## Protein abundance in human NT2/D1 testis-derived embryonal carcinoma cells (vehicle control, 48-hour experiment) [1-249 of 4996]

NT2/D1 cells come from a human testicular embryonal carcinoma and share features with Sertoli cells, including SOX9 expression and endogenous oestrogen receptors. These are the unlabelled vehicle (ethanol) control cells from an experiment comparing them with cells exposed for 48 hours to 17α-ethynylestradiol, a long-lived synthetic oestrogen. Whole-cell lysates were analysed.

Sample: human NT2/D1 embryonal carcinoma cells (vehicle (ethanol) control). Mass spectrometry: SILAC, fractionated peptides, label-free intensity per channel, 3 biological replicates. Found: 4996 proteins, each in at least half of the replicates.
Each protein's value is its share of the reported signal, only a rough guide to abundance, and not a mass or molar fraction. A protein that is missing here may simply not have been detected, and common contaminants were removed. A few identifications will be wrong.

| rank | gene name | protein name | share (%) |
| --- | --- | --- | --- |
| 1 | GAPDH | Glyceraldehyde-3-phosphate dehydrogenase | 5.6 |
| 2 | HSP90AB1 | Heat shock protein HSP 90-beta | 2.1 |
| 3 | ENO1 | Alpha-enolase | 1.7 |
| 4 | TUBB4B | Tubulin beta-4B chain | 1.6 |
| 5 | TUBA1B | Tubulin alpha-1B chain | 1.6 |
| 6 | PPIA | Peptidyl-prolyl cis-trans isomerase A | 1.4 |
| 7 | HSPA8 | Heat shock cognate 71 kDa protein | 1.4 |
| 8 | LDHB | L-lactate dehydrogenase B chain | 1.3 |
| 9 | TPI1 | Triosephosphate isomerase | 1.1 |
| 10 | EEF1A1 | Elongation factor 1-alpha 1 | 1.1 |
| 11 | PKM | Pyruvate kinase PKM | 1.1 |
| 12 | PRDX1 | Peroxiredoxin-1 | 0.87 |
| 13 | EEF2 | Elongation factor 2 | 0.86 |
| 14 | TKT | Transketolase | 0.74 |
| 15 | FASN | Fatty acid synthase | 0.7 |
| 16 | NCL | Nucleolin | 0.7 |
| 17 | TUBB2B | Tubulin beta-2B chain | 0.54 |
| 18 | HSP90AA1 | Heat shock protein HSP 90-alpha | 0.51 |
| 19 | HSPA5 | Endoplasmic reticulum chaperone BiP | 0.5 |
| 20 | PARP1 | Poly [ADP-ribose] polymerase 1 | 0.47 |
| 21 | TUBB | Tubulin beta chain | 0.47 |
| 22 | FLNA | Filamin-A | 0.46 |
| 23 | VCP | Transitional endoplasmic reticulum ATPase | 0.46 |
| 24 | ALDOA | Fructose-bisphosphate aldolase A | 0.44 |
| 25 | HNRNPK | Heterogeneous nuclear ribonucleoprotein K | 0.43 |
| 26 | HNRNPU | Heterogeneous nuclear ribonucleoprotein U | 0.41 |
| 27 | UBA1 | Ubiquitin-like modifier-activating enzyme 1 | 0.4 |
| 28 | GSTP1 | Glutathione S-transferase P | 0.4 |
| 29 | PGK1 | Phosphoglycerate kinase 1 | 0.39 |
| 30 | CFL1 | Cofilin-1 | 0.38 |
| 31 | SET/SETSIP | Protein SET | 0.36 |
| 32 | FKBP4 | Peptidyl-prolyl cis-trans isomerase FKBP4 | 0.36 |
| 33 | HNRNPA1/HNRNPA1L2 | Heterogeneous nuclear ribonucleoprotein A1 | 0.36 |
| 34 | HSP90B1 | Endoplasmin | 0.34 |
| 35 | SERPINH1 | Serpin H1 | 0.34 |
| 36 | PFN1 | Profilin-1 | 0.32 |
| 37 | RAN | GTP-binding nuclear protein Ran | 0.32 |
| 38 | CLTC | Clathrin heavy chain 1 | 0.32 |
| 39 | PHGDH | D-3-phosphoglycerate dehydrogenase | 0.28 |
| 40 | TPM3 | Tropomyosin alpha-3 chain | 0.28 |
| 41 | NPM1 | Nucleophosmin | 0.28 |
| 42 | HNRNPH1 | Heterogeneous nuclear ribonucleoprotein H | 0.28 |
| 43 | PRKDC | DNA-dependent protein kinase catalytic subunit | 0.27 |
| 44 | YWHAE | 14-3-3 protein epsilon | 0.27 |
| 45 | RPSA | Small ribosomal subunit protein uS2 | 0.27 |
| 46 | RACK1 | Small ribosomal subunit protein RACK1 | 0.27 |
| 47 | RO60 | RNA-binding protein RO60 | 0.27 |
| 48 | NASP | Nuclear autoantigenic sperm protein | 0.26 |
| 49 | FSCN1 | Fascin | 0.25 |
| 50 | TMPRSS11D/PCED1A/SLC3A1 | Transmembrane protease serine 11D | 0.25 |
| 51 | DHX9 | ATP-dependent RNA helicase A | 0.24 |
| 52 | HNRNPA2B1 | Heterogeneous nuclear ribonucleoproteins A2/B1 | 0.24 |
| 53 | RPLP2 | Large ribosomal subunit protein P2 | 0.24 |
| 54 | PRDX6 | Peroxiredoxin-6 | 0.23 |
| 55 | RPS8 | Small ribosomal subunit protein eS8 | 0.23 |
| 56 | ANXA2/ANXA2P2 | Annexin A2 | 0.23 |
| 57 | CCT2 | T-complex protein 1 subunit beta | 0.23 |
| 58 | CCT8 | T-complex protein 1 subunit theta | 0.23 |
| 59 | ATIC | Bifunctional purine biosynthesis protein ATIC | 0.21 |
| 60 | RPS3A | Small ribosomal subunit protein eS1 | 0.21 |
| 61 | CNN3 | Calponin-3 | 0.21 |
| 62 | PDIA3 | Protein disulfide-isomerase A3 | 0.21 |
| 63 | GANAB | Neutral alpha-glucosidase AB | 0.2 |
| 64 | PEBP1 | Phosphatidylethanolamine-binding protein 1 | 0.2 |
| 65 | PAICS | Bifunctional phosphoribosylaminoimidazole carboxylase/phosphoribosylaminoimidazole succinocarboxamide synthetase | 0.2 |
| 66 | DDX17 | Probable ATP-dependent RNA helicase DDX17 | 0.2 |
| 67 | EEF1G | Elongation factor 1-gamma | 0.19 |
| 68 | PGAM1 | Phosphoglycerate mutase 1 | 0.19 |
| 69 | RPS3 | Small ribosomal subunit protein uS3 | 0.19 |
| 70 | STIP1 | Stress-induced-phosphoprotein 1 | 0.19 |
| 71 | CALR | Calreticulin | 0.19 |
| 72 | VIM | Vimentin | 0.19 |
| 73 | TMSB4X | Thymosin beta-4 | 0.19 |
| 74 | MSN | Moesin | 0.18 |
| 75 | ZMYND10 | Zinc finger MYND domain-containing protein 10 | 0.18 |
| 76 | NAP1L1 | Nucleosome assembly protein 1-like 1 | 0.18 |
| 77 | HSPA4 | Heat shock 70 kDa protein 4 | 0.18 |
| 78 | DYNC1H1 | Cytoplasmic dynein 1 heavy chain 1 | 0.18 |
| 79 | TAGLN2 | Transgelin-2 | 0.18 |
| 80 | RPS27A | Ubiquitin-ribosomal protein eS31 fusion protein | 0.18 |
| 81 | PTBP1 | Polypyrimidine tract-binding protein 1 | 0.17 |
| 82 | YWHAZ | 14-3-3 protein zeta/delta | 0.17 |
| 83 | MATR3 | Matrin-3 | 0.17 |
| 84 | ABLIM3 | Actin-binding LIM protein 3 | 0.17 |
| 85 | EIF4A1 | Eukaryotic initiation factor 4A-I | 0.17 |
| 86 | DPYSL2 | Dihydropyrimidinase-related protein 2 | 0.17 |
| 87 | PCBP1 | Poly(rC)-binding protein 1 | 0.16 |
| 88 | LIN28A | Protein lin-28 homolog A | 0.16 |
| 89 | NONO | Non-POU domain-containing octamer-binding protein | 0.16 |
| 90 | HNRNPM | Heterogeneous nuclear ribonucleoprotein M | 0.16 |
| 91 | STRAP | Serine-threonine kinase receptor-associated protein | 0.16 |
| 92 | AKR1D1 | Aldo-keto reductase family 1 member D1 | 0.16 |
| 93 | CCT3 | T-complex protein 1 subunit gamma | 0.16 |
| 94 | XRCC6 | X-ray repair cross-complementing protein 6 | 0.16 |
| 95 | FLNB | Filamin-B | 0.15 |
| 96 | RANBP1 | Ran-specific GTPase-activating protein | 0.15 |
| 97 | CCT6A | T-complex protein 1 subunit zeta | 0.15 |
| 98 | HNRNPD | Heterogeneous nuclear ribonucleoprotein D0 | 0.15 |
| 99 | CLCC1 | Chloride channel CLIC-like protein 1 | 0.15 |
| 100 | FAM167B | Protein FAM167B | 0.15 |
| 101 | CALM1 | Calmodulin | 0.15 |
| 102 | STIM2 | Stromal interaction molecule 2 | 0.15 |
| 103 | ACTN1 | Alpha-actinin-1 | 0.15 |
| 104 | PDIA4 | Protein disulfide-isomerase A4 | 0.15 |
| 105 | RPS12 | Small ribosomal subunit protein eS12 | 0.15 |
| 106 | RPL4 | Large ribosomal subunit protein uL4 | 0.15 |
| 107 | STMN1 | Stathmin | 0.15 |
| 108 | IPO5 | Importin-5 | 0.14 |
| 109 | MYH10 | Myosin-10 | 0.14 |
| 110 | WDR1 | WD repeat-containing protein 1 | 0.14 |
| 111 | DPYSL3 | Dihydropyrimidinase-related protein 3 | 0.14 |
| 112 | RPS2 | Small ribosomal subunit protein uS5 | 0.14 |
| 113 | FUS | RNA-binding protein FUS | 0.14 |
| 114 | MEX3A | RNA-binding protein MEX3A | 0.14 |
| 115 | CCT7 | T-complex protein 1 subunit eta | 0.14 |
| 116 | NME2 | Nucleoside diphosphate kinase B | 0.14 |
| 117 | PRDX4 | Peroxiredoxin-4 | 0.13 |
| 118 | IGF2BP1 | Insulin-like growth factor 2 mRNA-binding protein 1 | 0.13 |
| 119 | CCT4 | T-complex protein 1 subunit delta | 0.13 |
| 120 | EIF5A/EIF5AL1 | Eukaryotic translation initiation factor 5A-1 | 0.13 |
| 121 | XRCC5 | X-ray repair cross-complementing protein 5 | 0.13 |
| 122 | PRPF19 | Pre-mRNA-processing factor 19 | 0.13 |
| 123 | DDX39B | Spliceosome RNA helicase DDX39B | 0.13 |
| 124 | ILF3 | Interleukin enhancer-binding factor 3 | 0.13 |
| 125 | PDIA6 | Protein disulfide-isomerase A6 | 0.13 |
| 126 | KHSRP | Far upstream element-binding protein 2 | 0.13 |
| 127 | RPL7 | Large ribosomal subunit protein uL30 | 0.12 |
| 128 | SLC25A6 | ADP/ATP translocase 3 | 0.12 |
| 129 | KPNB1 | Importin subunit beta-1 | 0.12 |
| 130 | RCC2 | Protein RCC2 | 0.12 |
| 131 | CAND1 | Cullin-associated NEDD8-dissociated protein 1 | 0.12 |
| 132 | LDHA | L-lactate dehydrogenase A chain | 0.12 |
| 133 | CCT5 | T-complex protein 1 subunit epsilon | 0.12 |
| 134 | PRDX2 | Peroxiredoxin-2 | 0.12 |
| 135 | TCP1 | T-complex protein 1 subunit alpha | 0.12 |
| 136 | GDI2 | Rab GDP dissociation inhibitor beta | 0.12 |
| 137 | TUBB8 | Tubulin beta-8 chain | 0.12 |
| 138 | PPP2R1A | Serine/threonine-protein phosphatase 2A 65 kDa regulatory subunit A alpha isoform | 0.12 |
| 139 | CACYBP | Calcyclin-binding protein | 0.12 |
| 140 | IDH1 | Isocitrate dehydrogenase [NADP] cytoplasmic | 0.12 |
| 141 | RPL10A | Large ribosomal subunit protein uL1 | 0.12 |
| 142 | CAD | Multifunctional protein CAD | 0.12 |
| 143 | CHD1 | Chromodomain-helicase-DNA-binding protein 1 | 0.12 |
| 144 | PTGES3 | Prostaglandin E synthase 3 | 0.11 |
| 145 | PSAT1 | Phosphoserine aminotransferase | 0.11 |
| 146 | CSE1L | Exportin-2 | 0.11 |
| 147 | RPLP0 | Large ribosomal subunit protein uL10 | 0.11 |
| 148 | MAP1B | Microtubule-associated protein 1B | 0.11 |
| 149 | SEPTIN2 | Septin-2 | 0.11 |
| 150 | ANXA5 | Annexin A5 | 0.11 |
| 151 | RBBP4 | Histone-binding protein RBBP4 | 0.11 |
| 152 | DDX5 | Probable ATP-dependent RNA helicase DDX5 | 0.11 |
| 153 | TLN1 | Talin-1 | 0.11 |
| 154 | RPN1 | Dolichyl-diphosphooligosaccharide--protein glycosyltransferase subunit 1 | 0.11 |
| 155 | GUCA1B/CCDC183 | Guanylyl cyclase-activating protein 2 | 0.11 |
| 156 | TRIM28 | Transcription intermediary factor 1-beta | 0.11 |
| 157 | GART | Trifunctional purine biosynthetic protein adenosine-3 | 0.11 |
| 158 | PHB1 | Prohibitin 1 | 0.11 |
| 159 | EPRS1 | Bifunctional glutamate/proline--tRNA ligase | 0.11 |
| 160 | FLNC | Filamin-C | 0.11 |
| 161 | PABPC4 | Polyadenylate-binding protein 4 | 0.1 |
| 162 | HSPB1 | Heat shock protein beta-1 | 0.1 |
| 163 | MAP3K19 | Mitogen-activated protein kinase kinase kinase 19 | 0.1 |
| 164 | RPS9 | Small ribosomal subunit protein uS4 | 0.1 |
| 165 | RPS11 | Small ribosomal subunit protein uS17 | 0.1 |
| 166 | VCL | Vinculin | 0.1 |
| 167 | EZR | Ezrin | 0.1 |
| 168 | CAP1 | Adenylyl cyclase-associated protein 1 | 0.099 |
| 169 | EEF1D | Elongation factor 1-delta | 0.099 |
| 170 | RPL7A | Large ribosomal subunit protein eL8 | 0.099 |
| 171 | HNRNPC | Heterogeneous nuclear ribonucleoproteins C1/C2 | 0.099 |
| 172 | AHCY | Adenosylhomocysteinase | 0.098 |
| 173 | SSB | Lupus La protein | 0.098 |
| 174 | PA2G4 | Proliferation-associated protein 2G4 | 0.097 |
| 175 | HSPH1 | Heat shock protein 105 kDa | 0.097 |
| 176 | RPL27 | Large ribosomal subunit protein eL27 | 0.096 |
| 177 | RPL6 | Large ribosomal subunit protein eL6 | 0.095 |
| 178 | CKB | Creatine kinase B-type | 0.095 |
| 179 | ALDOC | Fructose-bisphosphate aldolase C | 0.094 |
| 180 | ARF1/ARF3 | ADP-ribosylation factor 1 | 0.094 |
| 181 | CRABP2 | Cellular retinoic acid-binding protein 2 | 0.094 |
| 182 | RPL3 | Large ribosomal subunit protein uL3 | 0.092 |
| 183 | PCBP2 | Poly(rC)-binding protein 2 | 0.092 |
| 184 | MCM4 | DNA replication licensing factor MCM4 | 0.092 |
| 185 | NLGN3 | Neuroligin-3 | 0.092 |
| 186 | BSG | Basigin | 0.091 |
| 187 | SF3B1 | Splicing factor 3B subunit 1 | 0.091 |
| 188 | HNRNPL | Heterogeneous nuclear ribonucleoprotein L | 0.09 |
| 189 | RPL12 | Large ribosomal subunit protein uL11 | 0.09 |
| 190 | ACTN4 | Alpha-actinin-4 | 0.09 |
| 191 | PIP5K1C | Phosphatidylinositol 4-phosphate 5-kinase type-1 gamma | 0.089 |
| 192 | MCM7 | DNA replication licensing factor MCM7 | 0.089 |
| 193 | RPL18 | Large ribosomal subunit protein eL18 | 0.089 |
| 194 | RPL5 | Large ribosomal subunit protein uL18 | 0.088 |
| 195 | RPL23A | Large ribosomal subunit protein uL23 | 0.088 |
| 196 | GTF2I | General transcription factor II-I | 0.088 |
| 197 | USP5 | Ubiquitin carboxyl-terminal hydrolase 5 | 0.087 |
| 198 | H4C1 | Histone H4 | 0.087 |
| 199 | OBSCN-AS1 | Putative uncharacterized protein OBSCN-AS1 | 0.086 |
| 200 | PLS3 | Plastin-3 | 0.086 |
| 201 | IMPDH2 | Inosine-5'-monophosphate dehydrogenase 2 | 0.086 |
| 202 | VDAC1 | Non-selective voltage-gated ion channel VDAC1 | 0.085 |
| 203 | RPS6 | Small ribosomal subunit protein eS6 | 0.085 |
| 204 | SERBP1 | SERPINE1 mRNA-binding protein 1 | 0.085 |
| 205 | RPS14 | Small ribosomal subunit protein uS11 | 0.085 |
| 206 | ATP1A1 | Sodium/potassium-transporting ATPase subunit alpha-1 | 0.085 |
| 207 | DHX15 | ATP-dependent RNA helicase DHX15 | 0.084 |
| 208 | PPP1CA | Serine/threonine-protein phosphatase PP1-alpha catalytic subunit | 0.084 |
| 209 | MCM6 | DNA replication licensing factor MCM6 | 0.084 |
| 210 | RPS5 | Small ribosomal subunit protein uS7 | 0.084 |
| 211 | SRSF1 | Serine/arginine-rich splicing factor 1 | 0.083 |
| 212 | YWHAQ | 14-3-3 protein theta | 0.082 |
| 213 | XPO1 | Exportin-1 | 0.082 |
| 214 | RPS18 | Small ribosomal subunit protein uS13 | 0.082 |
| 215 | ANP32A | Acidic leucine-rich nuclear phosphoprotein 32 family member A | 0.081 |
| 216 | PPIB | Peptidyl-prolyl cis-trans isomerase B | 0.081 |
| 217 | MCM2 | DNA replication licensing factor MCM2 | 0.081 |
| 218 | PABPC1 | Polyadenylate-binding protein 1 | 0.08 |
| 219 | EEF1B2 | Elongation factor 1-beta | 0.08 |
| 220 | SNRNP200 | U5 small nuclear ribonucleoprotein 200 kDa helicase | 0.08 |
| 221 | SF3B3 | Splicing factor 3B subunit 3 | 0.08 |
| 222 | RPS13 | Small ribosomal subunit protein uS15 | 0.079 |
| 223 | RPL8 | Large ribosomal subunit protein uL2 | 0.079 |
| 224 | CHID1 | Chitinase domain-containing protein 1 | 0.079 |
| 225 | IQGAP1 | Ras GTPase-activating-like protein IQGAP1 | 0.079 |
| 226 | SYNCRIP | Heterogeneous nuclear ribonucleoprotein Q | 0.079 |
| 227 | PCNA | Proliferating cell nuclear antigen | 0.079 |
| 228 | P4HB | Protein disulfide-isomerase | 0.078 |
| 229 | MYH9 | Myosin-9 | 0.078 |
| 230 | API5 | Apoptosis inhibitor 5 | 0.077 |
| 231 | UCHL1 | Ubiquitin carboxyl-terminal hydrolase isozyme L1 | 0.077 |
| 232 | MCM3 | DNA replication licensing factor MCM3 | 0.076 |
| 233 | RPS7 | Small ribosomal subunit protein eS7 | 0.076 |
| 234 | SEPTIN7 | Septin-7 | 0.076 |
| 235 | HDGF | Hepatoma-derived growth factor | 0.076 |
| 236 | RPS20 | Small ribosomal subunit protein uS10 | 0.075 |
| 237 | EIF4G1 | Eukaryotic translation initiation factor 4 gamma 1 | 0.074 |
| 238 | RBBP7 | Histone-binding protein RBBP7 | 0.074 |
| 239 | PSMD2 | 26S proteasome non-ATPase regulatory subunit 2 | 0.073 |
| 240 | DNM1L | Dynamin-1-like protein | 0.073 |
| 241 | H2BC18/H2BC13/H2BC14/… | Histone H2B type 2-F | 0.073 |
| 242 | RPL23 | Large ribosomal subunit protein uL14 | 0.072 |
| 243 | PPM1H | Protein phosphatase 1H | 0.072 |
| 244 | PHB2 | Prohibitin-2 | 0.072 |
| 245 | LSS | Lanosterol synthase | 0.072 |
| 246 | RPS19 | Small ribosomal subunit protein eS19 | 0.071 |
| 247 | KARS1 | Lysine--tRNA ligase | 0.071 |
| 248 | SND1 | Staphylococcal nuclease domain-containing protein 1 | 0.071 |
| 249 | GMPS | GMP synthase [glutamine-hydrolyzing] | 0.071 |

The most abundant proteins are the glycolytic enzymes, heat-shock chaperones, tubulins, elongation factors and hnRNPs expected of a proliferating cell line. Fatty acid synthase and D-3-phosphoglycerate dehydrogenase are prominent, reflecting active lipid and serine biosynthesis.